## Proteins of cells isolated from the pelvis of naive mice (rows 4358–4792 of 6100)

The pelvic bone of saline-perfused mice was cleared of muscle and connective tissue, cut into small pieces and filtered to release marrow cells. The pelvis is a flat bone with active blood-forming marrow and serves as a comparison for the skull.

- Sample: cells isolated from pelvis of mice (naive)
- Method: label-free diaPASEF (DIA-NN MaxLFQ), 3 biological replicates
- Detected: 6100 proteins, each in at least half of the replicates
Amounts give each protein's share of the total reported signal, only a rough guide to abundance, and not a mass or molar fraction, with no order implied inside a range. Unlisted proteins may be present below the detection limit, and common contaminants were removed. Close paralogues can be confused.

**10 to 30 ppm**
RIKEN cDNA 9930111J21 gene 1 (9930111J21Rik1); Aladin (Aaas); Mth938 domain-containing protein (Aamdc); Angio-associated migratory protein (Aamp); Palmitoyl-protein thioesterase ABHD10, mitochondrial (Abhd10); BRISC complex subunit Abraxas 2 (Abraxas2); Short/branched chain specific acyl-CoA dehydrogenase, mitochondrial (Acadsb); Acetyl-coenzyme A synthetase, cytoplasmic (Acss2); Acylphosphatase-2 (Acyp2); Adhesion G-protein coupled receptor G1 (Adgrg1); Hydroxyacid-oxoacid transhydrogenase, mitochondrial (Adhfe1); Adipose-secreted signaling protein (Adissp); 2-aminoethanethiol dioxygenase (Ado); Protein argonaute-3 (Ago3/Ago2/Ago1); Allograft inflammatory factor 1 (Aif1); Alpha-amylase 1 (Amy1); Ankyrin repeat and KH domain-containing 1 (Ankhd1); Ankyrin repeat and LEM domain-containing protein 2 (Ankle2); Ankyrin repeat domain-containing protein 2 (Ankrd2); Anillin (Anln); AP-1 complex subunit gamma-like 2 (Ap1g2); Aprataxin and PNK-like factor (Aplf); DNA dC->dU-editing enzyme APOBEC-3 (Apobec3); Amyloid-beta precursor protein (App); Arf-GAP with Rho-GAP domain, ANK repeat and PH domain-containing protein 3 (Arap3).
ADP-ribosylation factor 4 (Arf4); Arginase-2, mitochondrial (Arg2); Activating transcription factor 7-interacting protein 1 (Atf7ip); Autophagy-related protein 9A (Atg9a); Phospholipid-transporting ATPase IF (Atp11b); Sodium/potassium-transporting ATPase subunit beta-2 (Atp1b2); V-type proton ATPase subunit d 2 (Atp6v0d2); Ataxin-2 (Atxn2); Ataxin-3 (Atxn3); Beta-1,4-glucuronyltransferase 1 (B4gat1); BAG family molecular chaperone regulator 5 (Bag5); B-cell receptor-associated protein 29 (Bcap29); 2-oxoisovalerate dehydrogenase subunit alpha, mitochondrial (Bckdha); BCL11 transcription factor A (Bcl11a); Apoptosis regulator Bcl-2 (Bcl2); Betaine--homocysteine S-methyltransferase 1 (Bhmt); BMS1 homolog, ribosome assembly protein (Yeast) (Bms1); Golgi-resident adenosine 3',5'-bisphosphate 3'-phosphatase (Bpnt2); Bromodomain-containing protein 1 (Brd1); Bromodomain and PHD finger-containing protein 3 (Brpf3); Butyrophilin-like protein 10 (Btnl10); Calcium/calmodulin-dependent protein kinase type 1 (Camk1); Calcium/calmodulin-dependent protein kinase kinase 2 (Camkk2); Soluble calcium-activated nucleotidase 1 (Cant1); E3 ubiquitin-protein ligase Hakai (Cbll1).
Coiled-coil domain-containing protein 186 (Ccdc186); Coiled-coil domain-containing protein 93 (Ccdc93); Cyclin-A2 (Ccna2); Cell surface glycoprotein CD200 receptor 1 (Cd200r1); B-cell antigen receptor complex-associated protein alpha chain (Cd79a); Cell division control protein 45 homolog (Cdc45); Cadherin-13 (Cdh13); CDP-diacylglycerol--inositol 3-phosphatidyltransferase (Cdipt); Cyclin-dependent kinase 19 (Cdk19); Cyclin-dependent kinase 5 (Cdk5); Cell adhesion molecule CEACAM1 (Ceacam1/Ceacam2); Cell adhesion molecule CEACAM10 (Ceacam10); Chromatin remodeling regulator CECR2 (Cecr2); Centromere protein K (Cenpk); Centrosomal protein 43 (Cep43); Centrosomal protein of 76 kDa (Cep76); Ceramide synthase 2 (Cers2); Ceramide synthase 4 (Cers4); Chromodomain-helicase-DNA-binding protein 1 (Chd1); Chromodomain-helicase-DNA-binding protein 2 (Chd2); Serine/threonine-protein kinase Chk1 (Chek1); Chromogranin-A (Chga); Chitinase-like protein 4 (Chil4); Choline/ethanolamine kinase (Chkb); Charged multivesicular body protein 2b (Chmp2b).
Chromosome transmission fidelity protein 18 homolog (Chtf18); Cytosolic iron-sulfur assembly component 3 (Ciao3); C-type lectin domain family 4 member A (Clec4a); Bis(monoacylglycero)phosphate synthase CLN5 (Cln5); Polyribonucleotide 5'-hydroxyl-kinase Clp1 (Clp1); Putative lipid scramblase CLPTM1 (Clptm1); Citramalyl-CoA lyase, mitochondrial (Clybl); Cx9C motif-containing protein 4 (Cmc4); C-Maf-inducing protein (Cmip); CCR4-NOT transcription complex subunit 10 (Cnot10); Conserved oligomeric Golgi complex subunit 1 (Cog1); Conserved oligomeric Golgi complex subunit 4 (Cog4); Conserved oligomeric Golgi complex subunit 5 (Cog5); Conserved oligomeric Golgi complex subunit 7 (Cog7); COMM domain-containing protein 5 (Commd5); COMM domain-containing protein 7 (Commd7); Cytochrome c oxidase assembly protein COX20, mitochondrial (Cox20); Carboxypeptidase B2 (Cpb2); Serine/threonine-protein phosphatase CPPED1 (Cpped1); Cysteine-rich PDZ-binding protein (Cript); Crooked neck-like protein 1 (Crnkl1); Quinone oxidoreductase (Cryz); Chondroitin sulfate N-acetylgalactosaminyltransferase 2 (Csgalnact2); CTP synthase 2 (Ctps2); Cytoplasmic tRNA 2-thiolation protein 2 (Ctu2).
Cullin-2 (Cul2); Copper homeostasis protein cutC homolog (Cutc); Disheveled-associated activator of morphogenesis 1 (Daam1); Disabled homolog 2-interacting protein (Dab2ip); Dystroglycan 1 (Dag1); DDRGK domain-containing protein 1 (Ddrgk1); Probable ATP-dependent RNA helicase DDX20 (Ddx20); Probable ATP-dependent RNA helicase DDX27 (Ddx27); Probable ATP-dependent RNA helicase DDX52 (Ddx52); DENN domain-containing protein 10 (Dennd10); DENN domain-containing protein 4C (Dennd4c); Microprocessor complex subunit DGCR8 (Dgcr8); DEAH (Asp-Glu-Ala-His) box polypeptide 37 (Dhx37); Dixin (Dixdc1); DNA methyltransferase 1-associated protein 1 (Dmap1); DNA (cytosine-5)-methyltransferase 3A (Dnmt3a); Dedicator of cytokinesis protein 7 (Dock7); Dolichol-phosphate mannosyltransferase subunit 3 (Dpm3); Cytoplasmic dynein 1 light intermediate chain 2 (Dync1li2); Dual specificity tyrosine-phosphorylation-regulated kinase 1A (Dyrk1a); 3-beta-hydroxysteroid-Delta(8),Delta(7)-isomerase (Ebp); Ethylmalonyl-CoA decarboxylase (Echdc1); ER degradation-enhancing alpha-mannosidase-like protein 3 (Edem3); Polycomb protein EED (Eed); EH domain-binding protein 1 (Ehbp1).
Eukaryotic translation initiation factor 2B, subunit 3 (Eif2b3); Eukaryotic translation initiation factor 2 subunit 3, Y-linked (Eif2s3y); Eukaryotic translation initiation factor 4E-binding protein 2 (Eif4ebp2); ER membrane protein complex subunit 3 (Emc3); Band 4.1-like protein 3 (Epb41l3); Transcriptional regulator ERG (Erg); ERO1-like protein beta (Ero1b); Protein FAM76B (Fam76b); F-box only protein 7 (Fbxo7); IgG receptor FcRn large subunit p51 (Fcgrt); Peptidyl-prolyl cis-trans isomerase FKBP10 (Fkbp10); Peptidyl-prolyl cis-trans isomerase FKBP1B (Fkbp1b); Forkhead box protein O3 (Foxo3); FERM domain-containing protein 8 (Frmd8); Alpha-ketoglutarate-dependent dioxygenase FTO (Fto); Tissue alpha-L-fucosidase (Fuca1); GA-binding protein subunit beta-2 (Gabpb2); Ganglioside-induced differentiation-associated protein 2 (Gdap2); Golgi to ER traffic protein 4 homolog (Get4); ADP-ribosylation factor-binding protein GGA3 (Gga3); DNA replication complex GINS protein PSF1 (Gins1); ARF GTPase-activating protein GIT1 (Git1); Glycerol kinase (Gk); Predicted gene 14147 (Gm14151); Predicted gene, 56451 (Gm56451).
Glucocorticoid modulatory element-binding protein 2 (Gmeb2); Bifunctional UDP-N-acetylglucosamine 2-epimerase/N-acetylmannosamine kinase (Gne); Guanine nucleotide-binding protein-like 1 (Gnl1); Nucleolar GTP-binding protein 2 (Gnl2); G patch domain-containing protein 11 (Gpatch11); G patch domain-containing protein 8 (Gpatch8); Glutamate-rich WD repeat-containing protein 1 (Grwd1); Glutathione S-transferase theta-2 (Gstt2); General transcription factor IIIC, polypeptide 3 (Gtf3c3); GTP-binding protein 2 (Gtpbp2); H-2 class I histocompatibility antigen, D-37 alpha chain (H2-T23); HEAT repeat-containing protein 5A (Heatr5a); HEAT repeat-containing protein 5B (Heatr5b); E3 ubiquitin-protein ligase HECTD3 (Hectd3); Protein Hikeshi (Hikeshi); Abasic site processing protein HMCES (Hmces); Hyaluronan mediated motility receptor (Hmmr); Heterogeneous nuclear ribonucleoprotein H3 (Hnrnph3); Hematopoietic prostaglandin D synthase (Hpgds); Iron-sulfur cluster co-chaperone protein HscB (Hscb); Voltage-gated hydrogen channel 1 (Hvcn1); Intercellular adhesion molecule 5 (Icam5); Interferon-activable protein 211 (Ifi211); Intraflagellar transport protein 140 homolog (Ift140); Insulin-like growth factor-binding protein complex acid labile subunit (Igfals).
Immunoglobulin lambda variable 1 (Iglv1); U3 small nucleolar ribonucleoprotein protein IMP4 (Imp4); Inhibitor of carbonic anhydrase (Inhca); Integrator complex subunit 10 (Ints10); Integrator complex subunit 5 (Ints5); Importin-11 (Ipo11); Interferon regulatory factor 2 (Irf2); Interferon regulatory factor 9 (Irf9); Immunity-related GTPase family Q protein (Irgq); Isochorismatase domain-containing protein 2A (Isoc2a); Integrin alpha-1 (Itga1); Tyrosine-protein kinase JAK1 (Jak1); Immunoglobulin J chain (Jchain); Histone acetyltransferase KAT7 (Kat7); Katanin p60 ATPase-containing subunit A-like 1 (Katnal1); E3 ubiquitin-protein ligase KCMF1 (Kcmf1); Kinesin-like protein KIF20A (Kif20a); Kinesin-like protein KIF23 (Kif23); KIF-binding protein (Kifbp); Krueppel-like factor 13 (Klf13); Kinetochore-associated protein 1 (Kntc1); KRR1 small subunit processome component homolog (Krr1); L-2-hydroxyglutarate dehydrogenase, mitochondrial (L2hgdh); Probable leucine--tRNA ligase, mitochondrial (Lars2); Ribosomal biogenesis protein LAS1L (Las1l).
Protein lin-54 homolog (Lin54); Lon protease homolog 2, peroxisomal (Lonp2); Lysophospholipid acyltransferase LPCAT4 (Lpcat4); Leupaxin (Lpxn); Leucine-rich repeat-containing protein 57 (Lrrc57); E3 ubiquitin-protein transferase MAEA (Maea); Mitogen-activated protein kinase kinase kinase kinase 1 (Map4k1); Microtubule-associated serine/threonine-protein kinase 3 (Mast3); NADP-dependent malic enzyme (Me1); Mediator of RNA polymerase II transcription subunit 30 (Med30); Mediator of RNA polymerase II transcription subunit 4 (Med4); Mitofusin-2 (Mfn2); Alpha-1,3-mannosyl-glycoprotein 2-beta-N-acetylglucosaminyltransferase (Mgat1); Mitotic deacetylase-associated SANT domain protein (Mideas); Muskelin (Mkln1); Corrinoid adenosyltransferase MMAB (Mmab); Multiple myeloma tumor-associated protein 2 homolog (Mmtag2); Molybdenum cofactor biosynthesis protein 1 (Mocs1); Mortality factor 4-like protein 1 (Morf4l1); Motile sperm domain-containing protein 2 (Mospd2); Large ribosomal subunit protein bL19m (Mrpl19); Large ribosomal subunit protein bL27m (Mrpl27); Large ribosomal subunit protein uL3m (Mrpl3); Large ribosomal subunit protein uL4m (Mrpl4); Large ribosomal subunit protein mL44 (Mrpl44).
Large ribosomal subunit protein mL54 (Mrpl54); Small ribosomal subunit protein mS26 (Mrps26); Small ribosomal subunit protein mS27 (Mrps27); Small ribosomal subunit protein uS9m (Mrps9); RNA-binding protein Musashi homolog 2 (Msi2); Mitochondrial fission regulator 1-like (Mtfr1l); Phosphatidylinositol-3,5-bisphosphate 3-phosphatase MTMR4 (Mtmr4); Unconventional myosin-XVI (Myo16); Unconventional myosin-Ie (Myo1e); Sodium leak channel NALCN (Nalcn); Nuclear receptor coactivator 6 (Ncoa6); NADH dehydrogenase [ubiquinone] 1 alpha subcomplex subunit 11 (Ndufa11); Complex I intermediate-associated protein 30, mitochondrial (Ndufaf1); NADH dehydrogenase [ubiquinone] 1 alpha subcomplex assembly factor 2 (Ndufaf2); NADH dehydrogenase [ubiquinone] 1 alpha subcomplex assembly factor 3 (Ndufaf3); NADH dehydrogenase [ubiquinone] 1 alpha subcomplex assembly factor 4 (Ndufaf4); Adaptin ear-binding coat-associated protein 1 (Necap1); NF-kappa-B inhibitor epsilon (Nfkbie); Peptide-N(4)-(N-acetyl-beta-glucosaminyl)asparagine amidase (Ngly1); MKI67 FHA domain-interacting nucleolar phosphoprotein (Nifk); NF-kappa-B-activating protein (Nkap); NF-kappa-B inhibitor-interacting Ras-like protein 2 (Nkiras2); Protein NLRC3 (Nlrc3); NACHT, LRR and PYD domains-containing protein 14 (Nlrp14); Nucleoside diphosphate kinase, mitochondrial (Nme4).
Nucleolar protein 10 (Nol10); Nucleolar protein 11 (Nol11); N-terminal Xaa-Pro-Lys N-methyltransferase 1 (Ntmt1); NEDD8 ultimate buster 1 (Nub1); Nuclear valosin-containing protein-like (Nvl); Nucleoredoxin (Nxn); ADP-ribose glycohydrolase OARD1 (Oard1); tRNA N6-adenosine threonylcarbamoyltransferase (Osgep); 3-oxoacyl-[acyl-carrier-protein] synthase, mitochondrial (Oxsm); Serine/threonine-protein kinase PAK 1 (Pak1); PAX-interacting protein 1 (Paxip1); Pericentriolar material 1 protein (Pcm1); Protein-L-isoaspartate O-methyltransferase domain-containing protein 1 (Pcmtd1); Protein RRP5 homolog (Pdcd11); Protein pelota homolog (Pelo); Geranylgeranyl transferase type-1 subunit beta (Pggt1b); Phosphatase and actin regulator 4 (Phactr4); Phosphorylated adapter RNA export protein (Phax); PHD finger protein 10 (Phf10); PHD finger protein 14 (Phf14); Phosphoethanolamine/phosphocholine phosphatase (Phospho1); Phosphatidylinositol 4-kinase type 2-alpha (Pi4k2a); GPI-anchor transamidase (Pigk); GPI-anchor transamidase component PIGT (Pigt); Fibrocystin-L (Pkhd1l1).
1-phosphatidylinositol 4,5-bisphosphate phosphodiesterase beta-3 (Plcb3); Plastin-3 (Pls3); Plexin-C1 (Plxnc1); DNA polymerase delta subunit 2 (Pold2); DNA-directed RNA polymerase III subunit RPC6 (Polr3f); POU domain, class 2, transcription factor 1 (Pou2f1/Pou2f2); Phosphopantothenate--cysteine ligase (Ppcs); Ppfia1 protein (Ppfia1); Liprin-alpha-2 (Ppfia2); RING-type E3 ubiquitin-protein ligase PPIL2 (Ppil2); Protein phosphatase 1H (Ppm1h); Papillary Renal Cell carcinoma (Translocation-associated) (Prcc); cAMP-dependent protein kinase catalytic subunit beta (Prkacb); Protein kinase C alpha type (Prkca); Protein PRRC2A (Prrc2a); Exopolyphosphatase PRUNE1 (Prune1); Proteasome assembly chaperone 4 (Psmg4); Small ribosomal subunit protein mS39 (Ptcd3); Phosphatidylinositol 3,4,5-trisphosphate 3-phosphatase and dual-specificity protein phosphatase PTEN (Pten); Tyrosine-protein phosphatase non-receptor type 23 (Ptpn23); UPF0669 protein C6orf120 homolog (Q9DAY5); Coiled-coil domain-containing protein R3HCC1L (R3hcc1l); Ras-related protein Rab-22A (Rab22a); Rap1 GTPase-activating protein 2 (Rap1gap2); Ras association domain-containing protein 5 (Rassf5).
Retinoblastoma-associated protein (Rb1); Ribokinase (Rbks); Retinoblastoma-like protein 1 (Rbl1); RNA-binding protein 26 (Rbm26); REST corepressor 3 (Rcor3/Rcor1); Retinol dehydrogenase 14 (Rdh14); ATP-dependent DNA helicase Q4 (Recql4); RAB11-binding protein RELCH (Relch); RalBP1-associated Eps domain-containing protein 2 (Reps2); Raftlin (Rftn1); Inactive rhomboid protein 2 (Rhbdf2); Ras and Rab interactor 2 (Rin2); E3 ubiquitin-protein ligase RNF114 (Rnf114); E3 ubiquitin-protein ligase RING2 (Rnf2); E3 ubiquitin-protein ligase RNF25 (Rnf25); mRNA-capping enzyme (Rngtt); Ribonuclease P protein subunit p30 (Rpp30); Regulation of nuclear pre-mRNA domain-containing protein 1A (Rprd1a/Rprd1b); Ribosomal protein S6 kinase alpha-2 (Rps6ka2); Ribosomal protein S6 kinase alpha-4 (Rps6ka4); Ras-related GTP-binding protein C (Rragc); RRP12-like protein (Rrp12); RRP15-like protein (Rrp15); RNA 3'-terminal phosphate cyclase (RtcA); Protein strawberry notch homolog 1 (Sbno1).
45 kDa calcium-binding protein (Sdf4); Succinate dehydrogenase assembly factor 2, mitochondrial (Sdhaf2); Selenoprotein M (Selenom); Selenoprotein S (Selenos); P-selectin (Selp); Histone-lysine N-methyltransferase SETD2 (Setd2); Splicing factor 3B subunit 4 (Sf3b4); Heparan N-sulfatase (Sgsh); SHC-transforming protein 1 (Shc1); SHC-transforming protein 2 (Shc2); Nucleotide exchange factor SIL1 (Sil1); NAD-dependent protein deacetylase sirtuin-7 (Sirt7); Solute carrier family 15 member 4 (Slc15a4); Mitochondrial 2-oxodicarboxylate carrier (Slc25a21); Solute carrier family 2, facilitated glucose transporter member 1 (Slc2a1); Ribosome biogenesis protein SLX9 homolog (Slx9); Mothers against decapentaplegic homolog 2 (Smad2/Smad3); SWI/SNF-related matrix-associated actin-dependent regulator of chromatin subfamily A member 2 (Smarca2); Small integral membrane protein 20 (Smim20); Sorting nexin-17 (Snx17); Sorting nexin-20 (Snx20); Sorting nexin-33 (Snx33); Sorting nexin-4 (Snx4); Transcription factor SOX-6 (Sox6); Sequestosome-1 (Sqstm1).
Protein phosphatase Slingshot homolog 2 (Ssh2); Signal transducing adapter molecule 1 (Stam); Signal transducing adapter molecule 2 (Stam2); StAR-related lipid transfer protein 8 (Stard8); Double-stranded RNA-binding protein Staufen homolog 1 (Stau1); Stromal interaction molecule 2 (Stim2); Striatin-interacting protein 1 (Strip1); SURP and G-patch domain-containing protein 1 (Sugp1); Transcription elongation factor SPT4-A (Supt4h1a/Supt4h1b); ATP-dependent RNA helicase SUPV3L1, mitochondrial (Supv3l1); Synaptotagmin-like protein 2 (Sytl2); Transcriptional adapter 1 (Tada1); Transcription initiation factor TFIID subunit 5 (Taf5); Transcription initiation factor TFIID subunit 7 (Taf7); Tapasin-related protein (Tapbpl); Threonine--tRNA ligase, mitochondrial (Tars2); TBC1 domain family member 10A (Tbc1d10a); F-box-like/WD repeat-containing protein TBL1X (Tbl1x); Telomeric repeat-binding factor 2-interacting protein 1 (Terf2ip); Transforming growth factor beta-1 proprotein (Tgfb1); T-cell-specific guanine nucleotide triphosphate-binding protein 2 (Tgtp2/Tgtp1); tRNA (32-2'-O)-methyltransferase regulator THADA (Thada); THO complex subunit 5 homolog (Thoc5); Thiamine-triphosphatase (Thtpa); Cytotoxic granule associated RNA binding protein TIA1 (Tia1).
Metalloproteinase inhibitor 3 (Timp3); Translation machinery-associated protein 16 (Tma16); Bax inhibitor 1 (Tmbim6); Transmembrane and coiled-coil domains protein 1 (Tmcc1); Transmembrane emp24 domain-containing protein 1 (Tmed1); Transmembrane protein 263 (Tmem263); Transmembrane protein 65 (Tmem65); Thioredoxin-related transmembrane protein 2 (Tmx2); TNFAIP3-interacting protein 1 (Tnip1); EKC/KEOPS complex subunit Tprkb (Tprkb); Protein-tyrosine sulfotransferase 2 (Tpst2); Trafficking protein particle complex subunit 9 (Trappc9); TP53-regulated inhibitor of apoptosis 1 (Triap1); Tripartite motif-containing protein 10 (Trim10); E3 ubiquitin-protein ligase TRIM33 (Trim33); Activating signal cointegrator 1 (Trip4); tRNA (guanine(10)-N(2))-methyltransferase TRMT11 (Trmt11); Mitochondrial tRNA-specific 2-thiouridylase 1 (Trmu); Transformation/transcription domain-associated protein (Trrap); Tetratricopeptide repeat protein 38 (Ttc38); Tetratricopeptide repeat protein 9C (Ttc9c); NEDD8-activating enzyme E1 catalytic subunit (Uba3); Ubiquitin-conjugating enzyme E2 G1 (Ube2g1); Ubiquitin-conjugating enzyme E2 variant 2 (Ube2v2); E3 ubiquitin-protein ligase UBR1 (Ubr1).
E3 UFM1-protein ligase 1 (Ufl1); 2-hydroxyacylsphingosine 1-beta-galactosyltransferase (Ugt8); BRCA1-A complex subunit RAP80 (Uimc1); Protein unc-93 homolog B1 (Unc93b1); UPF3 regulator of nonsense transcripts homolog B (yeast) (Upf3b); Uracil phosphoribosyltransferase homolog (Uprt); Ubiquinol-cytochrome-c reductase complex assembly factor 3 (Uqcc3); URB2 ribosome biogenesis 2 homolog (S. cerevisiae) (Urb2); U3 small nucleolar RNA-associated protein 15 homolog (Utp15); U3 small nucleolar RNA-associated protein 18 homolog (Utp18); Vesicle-associated membrane protein 4 (Vamp4); Vascular endothelial zinc finger 1 (Vezf1); Intermembrane lipid transfer protein VPS13B (Vps13b); Vacuolar protein sorting-associated protein 16 homolog (Vps16); Vacuolar protein sorting-associated protein 33A (Vps33a); Vacuolar protein sorting-associated protein 33B (Vps33b); von Willebrand factor A domain-containing protein 3A (Vwa3a); WD repeat-containing protein 46 (Wdr46); WD repeat-containing protein 70 (Wdr70); WD repeat-containing protein 81 (Wdr81); Protein wntless homolog (Wls); NEDD4-like E3 ubiquitin-protein ligase WWP2 (Wwp2); Exportin-4 (Xpo4); Exportin-T (Xpot); Protein YIPF4 (Yipf4).
3'-5' RNA helicase YTHDC2 (Ythdc2); YTH domain-containing family protein 2 (Ythdf2); YTH domain-containing family protein 3 (Ythdf3); Z-DNA-binding protein 1 (Zbp1); Zinc finger CCCH domain-containing protein 13 (Zc3h13); Zinc finger CCCH type-containing 7B (Zc3h7b); Palmitoyltransferase ZDHHC5 (Zdhhc5); Zinc finger E-box-binding homeobox 2 (Zeb2); Zinc finger protein 830 (Znf830); Protein zwilch homolog (Zwilch).